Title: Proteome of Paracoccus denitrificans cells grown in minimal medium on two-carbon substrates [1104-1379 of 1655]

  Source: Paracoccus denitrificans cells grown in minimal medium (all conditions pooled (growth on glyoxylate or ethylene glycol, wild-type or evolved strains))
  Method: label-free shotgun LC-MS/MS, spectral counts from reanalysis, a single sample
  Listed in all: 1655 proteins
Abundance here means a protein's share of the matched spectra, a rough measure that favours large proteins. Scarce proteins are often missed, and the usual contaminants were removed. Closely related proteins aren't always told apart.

symbol	protein name	share (%)
Pden_2188	DUF808 domain-containing protein	0.018
Pden_2476	Glutamine--fructose-6-phosphate transaminase	0.018
Pden_2378	Putative RNA methylase	0.018
Pden_2535	Precorrin-2 C20-methyltransferase	0.018
Pden_2121	dTDP-glucose 4,6-dehydratase	0.018
queA	S-adenosylmethionine:tRNA ribosyltransferase-isomerase	0.018
Pden_0399	Geranylgeranyl diphosphate synthase	0.018
Pden_4306	Cell division ATP-binding protein FtsE	0.018
Pden_2370	Peptidase S16, lon domain protein	0.018
Pden_2444	Type VI secretion system contractile sheath large subunit	0.018
Pden_1916	Peptidyl-prolyl cis-trans isomerase	0.018
Pden_1877	Single-stranded-DNA-specific exonuclease RecJ	0.018
Pden_1784	Two component transcriptional regulator, LuxR family	0.018
Pden_1436	MOSC domain containing protein	0.018
Pden_1020	Transcriptional regulator, LysR family	0.018
pdxH	Pyridoxine/pyridoxamine 5'-phosphate oxidase	0.018
Pden_2386	2,3-dihydroxybenzoate-AMP ligase	0.018
Pden_2584	SAM-dependent methyltransferase	0.018
Pden_0812	Phosphoserine phosphatase	0.018
Pden_4061	Squalene/phytoene synthase	0.018
radA	DNA repair protein RadA	0.018
Pden_4400	Pyruvate dehydrogenase complex repressor	0.018
glgA	Glycogen synthase	0.018
Pden_4506	L-ornithine N(alpha)-acyltransferase	0.018
Pden_4508	TrkA-C domain protein	0.018
Pden_4265	Transcriptional regulator, GntR family	0.018
Pden_3989	Ppx/GppA phosphatase	0.018
Pden_2714	Peptidase M16 domain protein	0.018
cmk	Cytidylate kinase	0.018
Pden_3210	Iron-containing alcohol dehydrogenase	0.018
Pden_2938	Efflux transporter, RND family, MFP subunit	0.018
Pden_2847	Transcriptional regulator, TetR family	0.018
Pden_2774	Glycosyltransferase family 29 (Sialyltransferase)	0.018
Pden_2719	Heparinase II/III family protein	0.018
Pden_0824	DUF403 domain-containing protein	0.018
Pden_0682	4-hydroxybenzoyl-CoA thioesterase	0.018
Pden_2715	Peptidase M16 domain protein	0.018
Pden_2286	Sulfatase	0.018
Pden_0444	Uncharacterized protein	0.018
Pden_0511	Putative cytochrome c-type biogenesis protein, CycH	0.018
Pden_0882	Phosphofructokinase	0.018
tgt	Queuine tRNA-ribosyltransferase	0.018
Pden_2141	Molybdopterin molybdenumtransferase	0.018
Pden_2167	(Glutamate--ammonia-ligase) adenylyltransferase	0.018
Pden_2566	ATP-binding protein	0.018
Pden_0047	histidine kinase	0.018
Pden_2600	Two component transcriptional regulator, winged helix family	0.018
Pden_3230	AMP-dependent synthetase and ligase	0.018
Pden_3389	Transcriptional regulator, GntR family	0.018
Pden_3903	Conserved hypothetical membrane protein	0.018
Pden_4311	Transcriptional regulator, LysR family	0.018
Pden_4616	Dihydropyrimidinase	0.018
Pden_0112	Adenylyl/Guanylyl and SMODS C-terminal sensor domain-containing protein	0.018
Pden_5087	NADH:flavin oxidoreductase/NADH oxidase	0.018
Pden_0563	Citryl-CoA lyase	0.018
nnrD	Bifunctional NAD(P)H-hydrate repair enzyme	0.018
Pden_0524	Purine nucleoside phosphorylase	0.018
Pden_0206	Short-chain dehydrogenase/reductase SDR	0.018
Pden_0079	Two component transcriptional regulator, winged helix family	0.018
glpK	Glycerol kinase	0.018
Pden_4433	Transcriptional regulator, IclR family	0.018
Pden_4456	MOSC domain containing protein	0.018
Pden_4645	Transcriptional regulator, TetR family	0.018
Pden_0240	Transcriptional regulator, GntR family	0.018
Pden_4868	Transcriptional regulator, GntR family	0.018
Pden_4881	Substrate-binding region of ABC-type glycine betaine transport system	0.018
Pden_4996	CoA-binding domain protein	0.018
Pden_0250	Transcriptional regulator, RpiR family	0.018
Pden_3602	SGNH hydrolase-type esterase domain-containing protein	0.018
Pden_0446	Zinc finger, CHC2-family protein	0.016
Pden_0729	Aminotransferase, class V	0.016
Pden_1035	Transcriptional regulator, LysR family	0.016
Pden_1840	Lipoprotein releasing system, transmembrane protein, LolC/E family	0.016
Pden_0330	NADPH-dependent FMN reductase	0.016
Pden_0306	DUF112 domain-containing protein	0.016
greA	Transcription elongation factor GreA	0.016
Pden_1923	ATP phosphoribosyltransferase	0.016
Pden_2504	Invasion associated locus B family protein	0.016
Pden_2609	3'-5' exonuclease	0.016
rpmE	Large ribosomal subunit protein bL31	0.016
Pden_3896	DUF1523 family protein	0.016
Pden_5090	Enoyl-CoA hydratase	0.016
Pden_4750	Transcriptional regulator, LysR family	0.016
Pden_4248	Transcriptional regulator, LysR family	0.016
Pden_4070	DNA recombination protein RmuC homolog	0.016
ccmE	Cytochrome c-type biogenesis protein CcmE	0.016
Pden_3694	CBS domain containing protein	0.016
Pden_3642	Methylglutaconyl-CoA hydratase	0.016
Pden_3407	Carbohydrate ABC transporter ATP-binding protein, CUT1 family	0.016
Pden_3237	Transcriptional regulator, LysR family	0.016
Pden_2668	Transglycosylase SLT domain-containing protein	0.016
Pden_2664	Putative transcriptional regulator, ModE family	0.016
Pden_2296	UDP-glucose 4-epimerase	0.016
Pden_2149	Binding-protein-dependent transport systems inner membrane component	0.016
Pden_2146	Hydrolase, TatD family	0.016
Pden_1983	Uncharacterized protein	0.016
Pden_1785	Helix-turn-helix domain protein	0.016
Pden_1347	Citrate synthase	0.016
Pden_0731	Glycine cleavage T protein (Aminomethyl transferase)	0.016
Pden_1398	Gamma-glutamylputrescine oxidase	0.016
Pden_4706	Beta-lactamase domain protein	0.016
Pden_2285	Substrate-binding region of ABC-type glycine betaine transport system	0.016
Pden_2865	Thioesterase domain-containing protein	0.016
Pden_3528	Transcriptional regulator, IclR family	0.016
Pden_3540	TRAP dicarboxylate transporter-DctP subunit	0.016
Pden_3814	Methyltransferase type 11	0.016
Pden_3938	histidine kinase	0.016
Pden_4181	Mannitol-binding protein / sorbitol-binding protein	0.016
Pden_4312	FAD linked oxidase domain protein	0.016
Pden_4399	FAD linked oxidase domain protein	0.016
Pden_4480	Acyl-CoA dehydrogenase domain protein	0.016
Pden_4547	L-glutamine synthetase	0.016
Pden_4617	Transcriptional regulator, GntR family	0.016
Pden_4846	Periplasmic binding protein/LacI transcriptional regulator	0.016
Pden_4870	Transcriptional regulator, XRE family	0.016
Pden_4915	Transcriptional regulator, DeoR family	0.016
Pden_4927	Amino acid ABC transporter substrate-binding protein, PAAT family	0.016
uvrC	UvrABC system protein C	0.016
Pden_0931	Extracellular solute-binding protein, family 5	0.016
Pden_2043	GcrA cell cycle regulator	0.016
Pden_2838	DUF306 domain-containing protein	0.016
Pden_3808	Ysc84 actin-binding domain-containing protein	0.016
Pden_3493	Protocatechuate 3,4-dioxygenase, beta subunit	0.016
Pden_2936	Phospholipid/glycerol acyltransferase	0.016
Pden_2654	Efflux transporter, RND family, MFP subunit	0.016
Pden_5114	DNA-directed DNA polymerase	0.016
Pden_3114	HlyC/CorC family transporter	0.016
Pden_3227	L-carnitine dehydratase/bile acid-inducible protein F	0.016
miaB	tRNA-2-methylthio-N(6)-dimethylallyladenosine synthase	0.016
Pden_3871	Gamma-glutamyl kinase	0.016
Pden_4002	Penicillin amidase	0.016
Pden_4009	Oxidoreductase alpha (Molybdopterin) subunit	0.016
mutM	Formamidopyrimidine-DNA glycosylase	0.016
Pden_1120	Methylenetetrahydromethanopterin reductase	0.016
Pden_5034	Initiator RepB protein	0.016
Pden_0164	Transcriptional regulator, TetR family	0.016
Pden_0724	Transcriptional regulator, LysR family	0.016
dusA	tRNA-dihydrouridine(20/20a) synthase	0.016
Pden_1874	Heat shock protein DnaJ domain protein	0.016
Pden_2211	Purine nucleoside phosphorylase	0.016
Pden_2425	Ancillary SecYEG translocon subunit/Cell division coordinator CpoB TPR domain-containing protein	0.016
Pden_2575	Polynucleotide adenylyltransferase region	0.016
Pden_4812	Transcriptional regulator, ArsR family	0.013
Pden_2736	Endoribonuclease L-PSP	0.013
Pden_4864	Amino acid ABC transporter substrate-binding protein, PAAT family	0.013
Pden_5030	LicD family protein	0.013
Pden_4133	FHA domain containing protein	0.013
hfq	RNA-binding protein Hfq	0.013
Pden_3704	Amino acid ABC transporter membrane protein 1, PAAT family	0.013
Pden_3618	Glutathione S-transferase, C-terminal domain	0.013
Pden_4800	Phenylacetic acid degradation protein PaaD	0.013
Pden_2246	NADH dehydrogenase subunit E	0.013
Pden_1392	Glutaredoxin	0.013
ftsA	Cell division protein FtsA	0.013
Pden_3679	Swt1-like HEPN domain-containing protein	0.013
Pden_0029	ABC transporter related protein	0.013
aroQ	3-dehydroquinate dehydratase	0.013
Pden_0255	Uncharacterized protein	0.013
Pden_0508	Chaperone modulatory protein CbpM	0.013
Pden_0532	UspA domain protein	0.013
ubiA	4-hydroxybenzoate octaprenyltransferase	0.013
smpB	SsrA-binding protein	0.013
Pden_0719	Amino acid ABC transporter ATP-binding protein, PAAT family	0.013
Pden_0919	Uncharacterized protein	0.013
Pden_1250	Binding-protein-dependent transport systems inner membrane component	0.013
Pden_1272	Biotin carboxyl carrier protein of acetyl-CoA carboxylase	0.013
Pden_1469	Transcriptional regulator, AsnC family	0.013
Pden_1669	Binding-protein-dependent transport systems inner membrane component	0.013
Pden_1670	Binding-protein-dependent transport systems inner membrane component	0.013
dtd	D-aminoacyl-tRNA deacylase	0.013
Pden_2086	RNA polymerase, sigma 32 subunit, RpoH	0.013
Pden_2245	Uncharacterized protein	0.013
Pden_2319	Methylenetetrahydrofolate reductase	0.013
plsY	Glycerol-3-phosphate acyltransferase	0.013
lspA	Lipoprotein signal peptidase	0.013
Pden_3572	Short-chain dehydrogenase/reductase SDR	0.013
Pden_3929	Amino acid/amide ABC transporter membrane protein 1, HAAT family	0.013
nadA	Quinolinate synthase	0.013
Pden_4554	Uncharacterized protein	0.013
Pden_0568	Succinate dehydrogenase hydrophobic membrane anchor subunit	0.013
Pden_1219	Uncharacterized protein	0.013
Pden_4556	DNA-directed DNA polymerase	0.013
Pden_2856	Formate dehydrogenase alpha subunit	0.013
Pden_4482	3-hydroxyisobutyrate dehydrogenase	0.013
Pden_2413	ABC transporter related protein	0.013
Pden_0326	Luciferase family protein	0.013
Pden_0327	Transcriptional regulator, LysR family	0.013
pdxJ	Pyridoxine 5'-phosphate synthase	0.013
Pden_0539	Signal transduction histidine kinase regulating citrate/malate metabolism	0.013
Pden_0908	Twin-arginine translocation protein, TatB subunit	0.013
Pden_1253	VIT family protein	0.013
Pden_1287	Multisubunit potassium/proton antiporter, PhaD subunit	0.013
Pden_1304	Dipeptidase AC, Metallo peptidase, MEROPS family M19	0.013
Pden_1360	ABC transporter related protein	0.013
Pden_1381	Invasion associated locus B family protein	0.013
Pden_1723	Uncharacterized protein	0.013
Pden_1736	Imelysin-like domain-containing protein	0.013
Pden_2533	Precorrin-3B synthase	0.013
Pden_2779	histidine kinase	0.013
Pden_2788	Alpha/beta fold hydrolase	0.013
Pden_2795	Putative helicase/exonuclease	0.013
truB	tRNA pseudouridine synthase B	0.013
recF	DNA replication and repair protein RecF	0.013
nth	Endonuclease III	0.013
Pden_3072	Transcriptional regulator, GntR family	0.013
Pden_3403	Two component transcriptional regulator, winged helix family	0.013
Pden_3535	Glutathione S-transferase, N-terminal domain	0.013
Pden_2277	N-formylglutamate amidohydrolase	0.013
Pden_0310	Two component transcriptional regulator, winged helix family	0.013
Pden_0235	Oligopeptide/dipeptide ABC transporter, ATPase subunit	0.013
Pden_0026	Amino acid/amide ABC transporter substrate-binding protein, HAAT family	0.013
Pden_3942	Ubiquinone biosynthesis hydroxylase, UbiH/UbiF/VisC/COQ6 family	0.013
Pden_2745	Multiple monosaccharide-binding protein	0.013
Pden_2859	Transcriptional regulator, LysR family	0.013
Pden_2922	Transcriptional regulator, GntR family	0.013
Pden_2946	PfkB domain protein	0.013
Pden_2953	Transcriptional regulator, AraC family with amidase-like domain	0.013
purQ	Phosphoribosylformylglycinamidine synthase subunit PurQ	0.013
Pden_3128	Uncharacterized protein	0.013
Pden_3129	SMF family protein	0.013
Pden_3293	Transcriptional regulator, LysR family	0.013
Pden_3436	Peptidase M24	0.013
Pden_4054	Phospholipid/glycerol acyltransferase	0.013
mnmE	tRNA modification GTPase MnmE	0.013
Pden_4082	Probable DNA 3'-5' helicase RecG	0.013
Pden_4316	SURF1-like protein	0.013
Pden_4405	Nif-specific regulatory protein	0.013
Pden_4472	HTH cro/C1-type domain-containing protein	0.013
Pden_4665	2,5-dioxopentanoate dehydrogenase	0.013
Pden_4666	2-dehydro-3-deoxy-L-arabinonate dehydratase	0.013
Pden_4763	Two component, sigma54 specific, transcriptional regulator, Fis family	0.013
Pden_4799	Enoyl-CoA hydratase / short chain enoyl-CoA hydratase	0.013
Pden_5078	Transcriptional regulator, LacI family	0.013
Pden_5094	AMP-dependent synthetase and ligase	0.013
Pden_1988	Dihydrofolate synthase/folylpolyglutamate synthase	0.013
Pden_2500	DUF484 family protein	0.013
Pden_0826	20S proteasome, A and B subunits	0.013
Pden_1198	Transcriptional regulator, MarR family	0.013
Pden_4118	Transcriptional regulator, LysR family	0.013
Pden_0171	Monooxygenase, FAD-binding protein	0.013
Pden_0304	Transcriptional regulator, LysR family	0.013
Pden_0477	Transcriptional regulator, XRE family	0.013
Pden_0705	Lytic transglycosylase, catalytic	0.013
Pden_0871	histidine kinase	0.013
Pden_1010	Sulfoacetaldehyde acetyltransferase	0.013
Pden_1431	Transcriptional regulator, GntR family	0.013
Pden_1677	Xylose isomerase domain protein TIM barrel	0.013
Pden_1687	Transcriptional regulator, AraC family with amidase-like domain	0.013
Pden_1964	Nucleotidyl transferase AbiEii/AbiGii toxin family protein	0.013
Pden_3541	Short-chain dehydrogenase/reductase SDR	0.013
Pden_4000	Outer membrane chaperone Skp (OmpH)	0.013
Pden_4033	Cell shape-determining protein MreC	0.013
Pden_4212	DUF485 domain-containing protein	0.01
nuoI	NADH-quinone oxidoreductase subunit I	0.01
Pden_2266	Transcriptional regulator, AsnC family	0.01
Pden_2874	methylated-DNA--[protein]-cysteine S-methyltransferase	0.01
Pden_2797	tRNA threonylcarbamoyladenosine biosynthesis protein TsaE	0.01
Pden_4461	Nitrogen regulatory protein P-II	0.01
Pden_4821	PPC domain-containing protein	0.01
Pden_1805	Binding-protein-dependent transport systems inner membrane component	0.01
Pden_2001	EVE domain-containing protein	0.01
Pden_0347	Uncharacterized protein	0.01
clpS	ATP-dependent Clp protease adapter protein ClpS	0.01
Pden_1238	Murein endopeptidase K	0.01
Pden_1092	Acetolactate synthase, large subunit	0.01
tatA	Sec-independent protein translocase protein TatA	0.01
rplL	Large ribosomal subunit protein bL12	0.01
dksA	RNA polymerase-binding transcription factor DksA	0.01
Pden_0504	Fructose ABC transporter membrane protein / mannose ABC transporter membrane protein / ribose ABC transporter membrane protein	0.01
Pden_2762	Pyridoxal phosphate homeostasis protein	0.01
Pden_0319	Divalent metal cation transporter	0.01
Pden_5091	Acyl-CoA dehydrogenase domain protein	0.01
Pden_5047	Extracellular solute-binding protein, family 1	0.01
Pden_5043	UDP-galactopyranose mutase	0.01
Pden_2940	Transcriptional regulator, TetR family	0.01
Pden_0606	Binding-protein-dependent transport systems inner membrane component	0.01